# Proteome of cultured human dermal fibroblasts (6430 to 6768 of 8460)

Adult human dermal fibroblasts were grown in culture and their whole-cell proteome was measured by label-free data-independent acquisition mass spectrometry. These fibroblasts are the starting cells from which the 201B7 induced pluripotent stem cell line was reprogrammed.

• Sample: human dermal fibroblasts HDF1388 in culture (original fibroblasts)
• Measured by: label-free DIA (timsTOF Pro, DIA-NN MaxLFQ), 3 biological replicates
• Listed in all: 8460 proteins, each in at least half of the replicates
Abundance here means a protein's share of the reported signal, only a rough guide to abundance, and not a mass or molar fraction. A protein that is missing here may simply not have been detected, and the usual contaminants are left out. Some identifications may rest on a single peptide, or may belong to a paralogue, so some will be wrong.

| rank | gene | share (ppm) | found in |
| --- | --- | --- | --- |
| 6430 | CAAP1 | 13 | 3/3 |
| 6431 | SORCS1 | 13 | 3/3 |
| 6432 | DCAF10 | 13 | 3/3 |
| 6433 | MED24 | 13 | 3/3 |
| 6434 | UBTD1 | 13 | 3/3 |
| 6435 | SMC6 | 13 | 3/3 |
| 6436 | CDH1 | 13 | 3/3 |
| 6437 | KATNA1 | 13 | 3/3 |
| 6438 | CFAP36 | 13 | 3/3 |
| 6439 | SLC8A1 | 13 | 3/3 |
| 6440 | SFSWAP | 13 | 3/3 |
| 6441 | EP400 | 13 | 3/3 |
| 6442 | CBARP | 13 | 3/3 |
| 6443 | ROMO1 | 13 | 3/3 |
| 6444 | DCBLD1 | 13 | 3/3 |
| 6445 | AGBL1 | 13 | 3/3 |
| 6446 | SPOUT1 | 13 | 3/3 |
| 6447 | SLC39A11 | 13 | 3/3 |
| 6448 | PDCD2 | 13 | 3/3 |
| 6449 | LOXL3 | 13 | 3/3 |
| 6450 | PCBD2 | 13 | 3/3 |
| 6451 | MBTPS2 | 13 | 3/3 |
| 6452 | ACTR5 | 13 | 3/3 |
| 6453 | PRMT9 | 13 | 3/3 |
| 6454 | LRRC20 | 13 | 3/3 |
| 6455 | UBE2G2 | 13 | 3/3 |
| 6456 | WEE1 | 13 | 3/3 |
| 6457 | RAPGEF6 | 13 | 3/3 |
| 6458 | NEK6 | 13 | 3/3 |
| 6459 | STK17A | 13 | 3/3 |
| 6460 | CIR1 | 13 | 3/3 |
| 6461 | E2F4 | 13 | 3/3 |
| 6462 | ACAD10 | 13 | 3/3 |
| 6463 | PAPPA2 | 13 | 3/3 |
| 6464 | ZFR2 | 13 | 3/3 |
| 6465 | CNGA1 | 13 | 2/3 |
| 6466 | MRPL35 | 13 | 3/3 |
| 6467 | ELP6 | 13 | 3/3 |
| 6468 | AKTIP | 13 | 3/3 |
| 6469 | ATG13 | 13 | 3/3 |
| 6470 | FAM210A | 13 | 3/3 |
| 6471 | INO80 | 13 | 3/3 |
| 6472 | TSPAN3 | 13 | 3/3 |
| 6473 | RPS6KC1 | 13 | 3/3 |
| 6474 | RAB33A | 13 | 2/3 |
| 6475 | HIRA | 13 | 3/3 |
| 6476 | SLC66A1 | 13 | 3/3 |
| 6477 | ZNF44 | 13 | 2/3 |
| 6478 | KLHL21 | 13 | 3/3 |
| 6479 | WWC2 | 13 | 3/3 |
| 6480 | SPIRE1 | 13 | 3/3 |
| 6481 | CTU2 | 13 | 3/3 |
| 6482 | C1orf21 | 13 | 3/3 |
| 6483 | ELAC1 | 13 | 3/3 |
| 6484 | EIF2AK3 | 13 | 3/3 |
| 6485 | NSUN4 | 13 | 3/3 |
| 6486 | SUOX | 13 | 3/3 |
| 6487 | ZKSCAN1 | 13 | 3/3 |
| 6488 | TCF4 | 13 | 3/3 |
| 6489 | DOLK | 13 | 3/3 |
| 6490 | DENND4B | 13 | 3/3 |
| 6491 | DCAF16 | 13 | 3/3 |
| 6492 | RNF146 | 13 | 3/3 |
| 6493 | ZDHHC12 | 13 | 3/3 |
| 6494 | KCNK2 | 13 | 3/3 |
| 6495 | ZMYM2 | 13 | 3/3 |
| 6496 | POM121C | 13 | 3/3 |
| 6497 | NUS1 | 13 | 3/3 |
| 6498 | LURAP1L | 13 | 3/3 |
| 6499 | NBAS | 13 | 3/3 |
| 6500 | RBM45 | 13 | 3/3 |
| 6501 | YRDC | 13 | 3/3 |
| 6502 | BCL7B | 13 | 3/3 |
| 6503 | POLR1E | 13 | 3/3 |
| 6504 | IFT46 | 13 | 3/3 |
| 6505 | BICD1 | 13 | 3/3 |
| 6506 | ACTMAP | 13 | 3/3 |
| 6507 | GNB5 | 13 | 3/3 |
| 6508 | B3GNT3 | 13 | 2/3 |
| 6509 | MAP3K2 | 13 | 3/3 |
| 6510 | SLC25A17 | 13 | 3/3 |
| 6511 | AHRR | 13 | 3/3 |
| 6512 | ARID2 | 13 | 3/3 |
| 6513 | DHX8 | 13 | 3/3 |
| 6514 | VEZF1 | 13 | 3/3 |
| 6515 | SLC35A5 | 13 | 3/3 |
| 6516 | NFASC | 13 | 3/3 |
| 6517 | WDR17 | 13 | 3/3 |
| 6518 | PHF1 | 13 | 3/3 |
| 6519 | ZFYVE26 | 13 | 3/3 |
| 6520 | BBLN | 13 | 2/3 |
| 6521 | BMPR2 | 13 | 3/3 |
| 6522 | PLGRKT | 13 | 3/3 |
| 6523 | SMC5 | 13 | 3/3 |
| 6524 | GOLGA6L2 | 13 | 3/3 |
| 6525 | ZFYVE19 | 13 | 3/3 |
| 6526 | SLC26A3 | 13 | 3/3 |
| 6527 | COA1 | 13 | 3/3 |
| 6528 | SRPX2 | 13 | 2/3 |
| 6529 | IFT88 | 13 | 3/3 |
| 6530 | ST7 | 13 | 3/3 |
| 6531 | SLC25A32 | 13 | 3/3 |
| 6532 | KDM5A | 13 | 3/3 |
| 6533 | HERPUD1 | 13 | 3/3 |
| 6534 | POP7 | 13 | 3/3 |
| 6535 | MTFMT | 13 | 3/3 |
| 6536 | CYREN | 13 | 3/3 |
| 6537 | ZCCHC17 | 13 | 3/3 |
| 6538 | WDR73 | 13 | 3/3 |
| 6539 | ZFAND3 | 13 | 3/3 |
| 6540 | YAF2 | 13 | 3/3 |
| 6541 | FOSL1 | 13 | 3/3 |
| 6542 | ASNSD1 | 13 | 3/3 |
| 6543 | PABIR1 | 13 | 3/3 |
| 6544 | DAPK2 | 13 | 3/3 |
| 6545 | ZDHHC1 | 13 | 3/3 |
| 6546 | LIX1L | 13 | 3/3 |
| 6547 | FOXM1 | 13 | 2/3 |
| 6548 | FCHSD2 | 13 | 3/3 |
| 6549 | ATP5F1C | 13 | 3/3 |
| 6550 | SFXN4 | 13 | 3/3 |
| 6551 | ADAMTS1 | 12 | 3/3 |
| 6552 | KIF20A | 12 | 3/3 |
| 6553 | SHBG | 12 | 3/3 |
| 6554 | FCSK | 12 | 3/3 |
| 6555 | TMEM168 | 12 | 3/3 |
| 6556 | STK38L | 12 | 3/3 |
| 6557 | SAAL1 | 12 | 3/3 |
| 6558 | EPHA2 | 12 | 3/3 |
| 6559 | MANEA | 12 | 3/3 |
| 6560 | MAN2A2 | 12 | 3/3 |
| 6561 | NHLRC3 | 12 | 3/3 |
| 6562 | SIRT1 | 12 | 3/3 |
| 6563 | SCARB1 | 12 | 3/3 |
| 6564 | NAPB | 12 | 2/3 |
| 6565 | MTNAP1 | 12 | 3/3 |
| 6566 | BNC2 | 12 | 3/3 |
| 6567 | WASHC2C | 12 | 3/3 |
| 6568 | SEC23B | 12 | 3/3 |
| 6569 | C17orf75 | 12 | 3/3 |
| 6570 | DMAC2 | 12 | 3/3 |
| 6571 | ARL6IP6 | 12 | 3/3 |
| 6572 | RHOBTB3 | 12 | 3/3 |
| 6573 | TMEM63B | 12 | 3/3 |
| 6574 | LENG1 | 12 | 3/3 |
| 6575 | ABCA2 | 12 | 3/3 |
| 6576 | EVI5 | 12 | 3/3 |
| 6577 | PPAN | 12 | 3/3 |
| 6578 | KLHL36 | 12 | 3/3 |
| 6579 | MELTF | 12 | 3/3 |
| 6580 | SMPDL3A | 12 | 3/3 |
| 6581 | DHX32 | 12 | 3/3 |
| 6582 | PHKA1 | 12 | 3/3 |
| 6583 | TTF2 | 12 | 3/3 |
| 6584 | DCP1A | 12 | 3/3 |
| 6585 | UAP1 | 12 | 3/3 |
| 6586 | LRRC8E | 12 | 3/3 |
| 6587 | TNFRSF10D | 12 | 3/3 |
| 6588 | RBM38 | 12 | 3/3 |
| 6589 | SLC29A3 | 12 | 3/3 |
| 6590 | DNTTIP1 | 12 | 3/3 |
| 6591 | TNIP2 | 12 | 3/3 |
| 6592 | ZNF146 | 12 | 3/3 |
| 6593 | CTU1 | 12 | 3/3 |
| 6594 | TMEM126B | 12 | 3/3 |
| 6595 | HDAC5 | 12 | 3/3 |
| 6596 | TFDP1 | 12 | 3/3 |
| 6597 | YWHAB | 12 | 3/3 |
| 6598 | ARSD | 12 | 3/3 |
| 6599 | ZNF787 | 12 | 3/3 |
| 6600 | MAP2K7 | 12 | 3/3 |
| 6601 | NOVA1 | 12 | 3/3 |
| 6602 | XPR1 | 12 | 3/3 |
| 6603 | FBXO45 | 12 | 3/3 |
| 6604 | POLG | 12 | 3/3 |
| 6605 | CCDC102A | 12 | 3/3 |
| 6606 | RBMX2 | 12 | 3/3 |
| 6607 | ASB1 | 12 | 3/3 |
| 6608 | GSTM5 | 12 | 3/3 |
| 6609 | TRIM41 | 12 | 3/3 |
| 6610 | SDF2 | 12 | 2/3 |
| 6611 | RFX5 | 12 | 3/3 |
| 6612 | TOM1 | 12 | 3/3 |
| 6613 | ATG2A | 12 | 3/3 |
| 6614 | CCDC168 | 12 | 3/3 |
| 6615 | ROBO2 | 12 | 3/3 |
| 6616 | FER1L4 | 12 | 2/3 |
| 6617 | ITM2C | 12 | 3/3 |
| 6618 | ARHGAP26 | 12 | 3/3 |
| 6619 | NSMCE4A | 12 | 3/3 |
| 6620 | NAF1 | 12 | 2/3 |
| 6621 | TAGLN3 | 12 | 3/3 |
| 6622 | NDUFAF7 | 12 | 3/3 |
| 6623 | RPGRIP1L | 12 | 3/3 |
| 6624 | C1orf43 | 12 | 3/3 |
| 6625 | MARF1 | 12 | 3/3 |
| 6626 | SUZ12 | 12 | 3/3 |
| 6627 | MBD3 | 12 | 3/3 |
| 6628 | PRKAG2 | 12 | 3/3 |
| 6629 | ITGA9 | 12 | 3/3 |
| 6630 | CARD8 | 12 | 3/3 |
| 6631 | MORC3 | 12 | 3/3 |
| 6632 | TRIT1 | 12 | 3/3 |
| 6633 | HCLS1 | 12 | 3/3 |
| 6634 | POMT1 | 12 | 3/3 |
| 6635 | PLEKHA3 | 12 | 3/3 |
| 6636 | KCMF1 | 12 | 3/3 |
| 6637 | NAB1 | 12 | 3/3 |
| 6638 | DNAJB5 | 12 | 3/3 |
| 6639 | MAFF | 12 | 3/3 |
| 6640 | TAF7 | 12 | 3/3 |
| 6641 | CHD1 | 12 | 3/3 |
| 6642 | TACC3 | 12 | 2/3 |
| 6643 | NSD1 | 12 | 3/3 |
| 6644 | WDR87 | 12 | 3/3 |
| 6645 | CDK5RAP1 | 12 | 3/3 |
| 6646 | ITGB1BP1 | 12 | 3/3 |
| 6647 | DDX11 | 12 | 3/3 |
| 6648 | GLE1 | 12 | 3/3 |
| 6649 | NRF1 | 12 | 3/3 |
| 6650 | TRIM35 | 12 | 3/3 |
| 6651 | LIF | 12 | 2/3 |
| 6652 | PCNX4 | 12 | 3/3 |
| 6653 | NFKBIE | 12 | 3/3 |
| 6654 | METTL16 | 12 | 3/3 |
| 6655 | TWIST2 | 12 | 3/3 |
| 6656 | PIK3R3 | 12 | 2/3 |
| 6657 | RCHY1 | 12 | 3/3 |
| 6658 | TP53INP2 | 12 | 3/3 |
| 6659 | L3MBTL3 | 12 | 3/3 |
| 6660 | VSTM4 | 12 | 3/3 |
| 6661 | MYO3B | 12 | 3/3 |
| 6662 | RCCD1 | 12 | 3/3 |
| 6663 | TENT2 | 12 | 3/3 |
| 6664 | ZSCAN5B | 12 | 3/3 |
| 6665 | KIAA1191 | 12 | 3/3 |
| 6666 | KBTBD4 | 12 | 3/3 |
| 6667 | SLC7A11 | 12 | 2/3 |
| 6668 | C5orf24 | 12 | 3/3 |
| 6669 | SMG6 | 12 | 3/3 |
| 6670 | SMARCD1 | 12 | 3/3 |
| 6671 | RSRC1 | 12 | 3/3 |
| 6672 | YIF1B | 12 | 3/3 |
| 6673 | ZNF321P | 12 | 3/3 |
| 6674 | ZNF384 | 12 | 3/3 |
| 6675 | TTI1 | 12 | 3/3 |
| 6676 | NHS | 12 | 3/3 |
| 6677 | R3HCC1L | 12 | 3/3 |
| 6678 | UBE2J1 | 12 | 3/3 |
| 6679 | CHRAC1 | 12 | 3/3 |
| 6680 | C1QTNF1 | 12 | 3/3 |
| 6681 | ADAMTS2 | 12 | 3/3 |
| 6682 | EPM2A | 12 | 3/3 |
| 6683 | MAP7 | 12 | 3/3 |
| 6684 | TRPS1 | 12 | 3/3 |
| 6685 | IGFALS | 12 | 3/3 |
| 6686 | ERCC1 | 12 | 3/3 |
| 6687 | RBM15B | 12 | 3/3 |
| 6688 | MAP2K5 | 12 | 3/3 |
| 6689 | HACD1 | 12 | 3/3 |
| 6690 | DCP1B | 12 | 3/3 |
| 6691 | LRMDA | 12 | 3/3 |
| 6692 | WWOX | 12 | 3/3 |
| 6693 | MAP4K3 | 12 | 3/3 |
| 6694 | MEAF6 | 12 | 3/3 |
| 6695 | SLC7A14 | 12 | 3/3 |
| 6696 | KCTD7 | 12 | 3/3 |
| 6697 | TNRC6B | 12 | 3/3 |
| 6698 | MAP3K6 | 12 | 3/3 |
| 6699 | PGBD5 | 12 | 3/3 |
| 6700 | POLR2J | 12 | 3/3 |
| 6701 | RHBDD3 | 12 | 3/3 |
| 6702 | SLC46A3 | 12 | 3/3 |
| 6703 | SIN3B | 12 | 3/3 |
| 6704 | RPS19BP1 | 12 | 3/3 |
| 6705 | DEF8 | 12 | 3/3 |
| 6706 | CCDC18 | 12 | 3/3 |
| 6707 | MUC17 | 12 | 2/3 |
| 6708 | ZSCAN29 | 12 | 2/3 |
| 6709 | OGN | 12 | 3/3 |
| 6710 | USP9Y | 12 | 3/3 |
| 6711 | TRAPPC14 | 12 | 3/3 |
| 6712 | SLC12A6 | 12 | 3/3 |
| 6713 | ADAMTS13 | 12 | 3/3 |
| 6714 | OSCP1 | 12 | 3/3 |
| 6715 | MKNK2 | 12 | 3/3 |
| 6716 | ORC3 | 12 | 3/3 |
| 6717 | TSPYL1 | 12 | 3/3 |
| 6718 | C3orf38 | 12 | 3/3 |
| 6719 | HSP90AB3P | 12 | 2/3 |
| 6720 | TCEA3 | 12 | 3/3 |
| 6721 | ATF6 | 12 | 3/3 |
| 6722 | TLE1 | 12 | 3/3 |
| 6723 | CUTC | 12 | 3/3 |
| 6724 | RRP36 | 11 | 3/3 |
| 6725 | ZMYM4 | 11 | 3/3 |
| 6726 | USPL1 | 11 | 3/3 |
| 6727 | ZNF101 | 11 | 2/3 |
| 6728 | FAM185A | 11 | 3/3 |
| 6729 | SPHK1 | 11 | 2/3 |
| 6730 | YJU2 | 11 | 3/3 |
| 6731 | IQSEC2 | 11 | 3/3 |
| 6732 | PHKA2 | 11 | 3/3 |
| 6733 | MTMR12 | 11 | 3/3 |
| 6734 | DDIAS | 11 | 2/3 |
| 6735 | PPDPF | 11 | 3/3 |
| 6736 | TENT4B | 11 | 3/3 |
| 6737 | ADPRH | 11 | 3/3 |
| 6738 | VANGL1 | 11 | 3/3 |
| 6739 | LLGL2 | 11 | 2/3 |
| 6740 | AMN1 | 11 | 3/3 |
| 6741 | PRKG2 | 11 | 3/3 |
| 6742 | ATG4A | 11 | 3/3 |
| 6743 | FOXP1 | 11 | 2/3 |
| 6744 | PIAS1 | 11 | 3/3 |
| 6745 | PGAP1 | 11 | 3/3 |
| 6746 | BAP1 | 11 | 3/3 |
| 6747 | MBOAT1 | 11 | 3/3 |
| 6748 | BMI1 | 11 | 3/3 |
| 6749 | PCNT | 11 | 3/3 |
| 6750 | CLCN5 | 11 | 3/3 |
| 6751 | CASKIN2 | 11 | 3/3 |
| 6752 | IDNK | 11 | 3/3 |
| 6753 | MLH1 | 11 | 3/3 |
| 6754 | INTS8 | 11 | 3/3 |
| 6755 | CASP9 | 11 | 3/3 |
| 6756 | TRAK1 | 11 | 3/3 |
| 6757 | PCNX3 | 11 | 3/3 |
| 6758 | VPS72 | 11 | 3/3 |
| 6759 | RRAD | 11 | 3/3 |
| 6760 | ZFP90 | 11 | 3/3 |
| 6761 | NR2C2 | 11 | 3/3 |
| 6762 | ILRUN | 11 | 3/3 |
| 6763 | CRAMP1 | 11 | 2/3 |
| 6764 | SLU7 | 11 | 3/3 |
| 6765 | SHCBP1 | 11 | 3/3 |
| 6766 | LIN9 | 11 | 3/3 |
| 6767 | SLC25A16 | 11 | 3/3 |
| 6768 | BNIP3 | 11 | 3/3 |